**Succinate--CoA ligase [ADP-forming] subunit beta (sucC), Escherichia coli**

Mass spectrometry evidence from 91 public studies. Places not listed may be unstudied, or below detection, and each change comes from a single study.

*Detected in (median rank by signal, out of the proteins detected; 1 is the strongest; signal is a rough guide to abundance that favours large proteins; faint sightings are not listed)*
cultured cells (Escherichia coli with Piromyces finnis): rank 13 of 1600 (1 study)
biofilm: rank 70 of 2100 (2 studies, 69 to 71)
adhered cells: rank 66 of 1000 (1 study)
cultured cells: rank 85 of 1600 (73 studies, middle half 45 to 140)
cultured cells (Escherichia coli with Escherichia virus T7): rank 140 of 2700 (1 study)
cultured cells (Escherichia coli with Escherichia phage hildybeyeler): rank 200 of 2400 (1 study)
cultured cells (Escherichia coli with Eggerthella lenta): rank 720 of 1300 (1 study)
SNU-C5 cells (Homo sapiens with Escherichia coli): rank 3500 of 9100 (1 study)

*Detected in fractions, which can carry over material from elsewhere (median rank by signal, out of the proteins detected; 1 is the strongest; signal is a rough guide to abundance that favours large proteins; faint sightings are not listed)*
cultured cells, soluble fraction: rank 68 of 2100 (1 study)
colony biofilm, outer membrane and extracellular matrix: rank 40 of 610 (1 study)
cultured cells, soluble high molecular weight fraction: rank 76 of 1800 (1 study)
culture medium (Escherichia phage lambda with Escherichia coli): rank 100 of 1500 (1 study)
cultured cells, Tris-soluble fraction: rank 79 of 830 (1 study)
cultured cells, protein aggregates: rank 140 of 2400 (1 study)
cultured cells, inclusion bodies: rank 99 of 1100 (1 study)
cultured cells, insoluble fraction: rank 160 of 1500 (4 studies, 58 to 310)
cultured cells, 20S particles: rank 210 of 1100 (1 study)
cultured cells, 30S ribosomal particles: rank 200 of 1000 (1 study)
cultured cells, 50S ribosomal subunits: rank 150 of 560 (1 study)
cultured cells, OOPS interphase: rank 210 of 1100 (1 study)
cultured cells, membranes: rank 300 of 1300 (1 study)

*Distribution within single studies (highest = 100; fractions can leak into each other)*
fractions of cultured cells: membrane vesicles, gradient fraction 11 100, membrane vesicles 97, membrane vesicles, gradient fraction 8 87, membrane vesicles, gradient fraction 10 86, down to membrane vesicles, gradient fraction 4 49
fractions of cultured cells: Tris-soluble fraction 100, Tris/Triton X-100-soluble fraction 1

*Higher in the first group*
dnaKJ deletion vs wild type — Escherichia coli MG1655 cells grown in LB — 2.6× (n=2)
dnaKJ and lon deletion vs wild type — Escherichia coli MG1655 cells grown in LB — 2.3× (n=2)
ssrA deletion vs wild type, both with pMW118 vector — Escherichia coli BW25113 cultures carrying the pMW118 vector — 1.7× (n=3)
aerobic vs anaerobic growth, wild type — uropathogenic Escherichia coli CFT073 cells grown in MOPS glucose minimal medium — 4.9× (n=3)
aerobic vs anaerobic growth, wild type — Escherichia coli K-12 MG1655 cells grown in MOPS glucose minimal medium — 5.5× (n=3)
relA spoT double mutant vs wild type — Escherichia coli MG1655 cultures grown to mid-log phase — 2.1× (n=3)
exponential phase vs lag phase — Escherichia coli K-12 DH5α cells grown in M9LB medium — 1.4× (n=3)
exponential phase vs lag phase — OOPS interphase (protein-RNA adducts) from UV-cross-linked Escherichia coli K-12 DH5α cells grown in M9LB medium — 2× (n=3)
recA deletion vs wild type, both treated with ciprofloxacin — Escherichia coli ATCC 25922 cultures in LB medium — 1.8× (n=6)
mnmA deletion vs wild type — Escherichia coli BW25113 cells grown anaerobically in LB with nitrate — 1.9× (n=3)
0.95 mM glyphosate from start (chronic) vs vehicle control — Escherichia coli K-12 MG1655 cultures in minimal medium — 2.1× (n=3)
EPEC-0 infection (2 h) vs uninfected — human SNU-C5 colorectal cancer cells — 6.1× (n=2)
EPEC-1 infection (2 h) vs uninfected — human SNU-C5 colorectal cancer cells — 32× (n=2)
EPEC-2 infection (2 h) vs uninfected — human SNU-C5 colorectal cancer cells — 24× (n=2)
EPEC-1 TirAA infection (2 h) vs uninfected — human SNU-C5 colorectal cancer cells — 34× (n=2)

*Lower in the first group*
editing-deficient IleRS vs wild-type IleRS, both with clpB deletion and valine added — Escherichia coli K-12 cells — 1.7× (n=4)
editing-deficient IleRS vs wild-type IleRS, both with clpB deletion and norvaline added — Escherichia coli K-12 cells — 2.1× (n=4)
valine added vs no addition, editing-deficient IleRS with clpB deletion — Escherichia coli K-12 cells — 1.9× (n=4)
norvaline added vs no addition, editing-deficient IleRS with clpB deletion — Escherichia coli K-12 cells — 2.1× (n=4); this study has 2 more such comparisons
periplasmic hGH production (OmpA signal peptide) vs empty vector — Escherichia coli W3110 Δrha cells carrying a rhamnose-inducible expression vector, grown in LB — 1.8× (n=3)
fur deletion vs wild type, aerobic growth — Escherichia coli K-12 MG1655 cells grown in MOPS glucose minimal medium — 1.6× (n=3)
90 min outgrowth vs stationary phase (0 min) — Escherichia coli K-12 cells growing in LB — 2.2× (n=2)
early stationary phase vs exponential phase — Escherichia coli K-12 DH5α cells grown in M9LB medium — 1.7× (n=3)
early stationary phase vs exponential phase — OOPS interphase (protein-RNA adducts) from UV-cross-linked Escherichia coli K-12 DH5α cells grown in M9LB medium — 1.8× (n=3)
sdsR deletion vs wild type — Escherichia coli K-12 MG1655 cells grown in Gutnick minimal medium and nitrogen-starved for 24 h — 1.8× (n=3)
nitroxoline-resistant mutant M1 vs wild type — Escherichia coli ATCC 25922 grown to early stationary phase in Mueller-Hinton broth — 2.9× (n=4)
nitroxoline-resistant mutant M7 vs wild type — Escherichia coli ATCC 25922 grown to early stationary phase in Mueller-Hinton broth — 2.5× (n=4)
nitroxoline-resistant mutant M10 vs wild type — Escherichia coli ATCC 25922 grown to early stationary phase in Mueller-Hinton broth — 3.6× (n=4)
lon E240K suppressor vs rnpA49 parent, both at 30 C — Escherichia coli K-12 MG1655 cultures — 1.9× (n=2)
lon E240K suppressor vs rnpA49 parent, both at 40 C — Escherichia coli K-12 MG1655 cultures — 1.8× (n=2)
5x rnpA49 amplification vs rnpA49 parent, both at 40 C — Escherichia coli K-12 MG1655 cultures — 1.3× (n=2)
K4M-derived strains (cnFDH) vs K4e parent (psFDH), during mevalonate production — formatotrophic engineered Escherichia coli strains carrying a mevalonate pathway plasmid, grown on formate and glucose — 1.7× (n=4)
corramycin (0.125x MIC) vs DMSO — Escherichia coli ATCC 25922 cells grown in LB to early stationary phase — 1.8× (n=4)
K4M* strain vs K4e parental strain, during mevalonate production — engineered formatotrophic Escherichia coli K4 strains carrying the mevalonate pathway plasmid — 2× (n=4)
evolved K4Me1 vs K4e parental strain, during mevalonate production — engineered formatotrophic Escherichia coli K4 strains carrying the mevalonate pathway plasmid — 1.7× (n=4)
evolved clones after 18 rounds of adaptive evolution vs starting unevolved strain — engineered fermentation-deficient Escherichia coli CM15 strain expressing the rBOX fatty-alcohol pathway, grown on glucose in M9 medium — 2.2× (n=3)
tolC ybjP double deletion vs wild type, exponential phase — Escherichia coli BW25113 cells grown in Mueller Hinton broth, exponential phase — 1.5× (n=3)

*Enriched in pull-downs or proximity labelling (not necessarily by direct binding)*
phosphohistidine analog probe pull-down vs methyl control probe pull-down — photoaffinity probe streptavidin pull-downs from Escherichia coli K-12 lysate — 2.9× (n=3)

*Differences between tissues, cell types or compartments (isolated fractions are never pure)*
Tris/Triton X-100-soluble fraction vs Tris-soluble fraction — Escherichia coli K-12 MG1655 cells grown in LB to early stationary phase — 87× lower (n=3)
outer membrane vesicles vs parent whole bacteria — Escherichia coli cultured cells — 2.9× lower (n=3)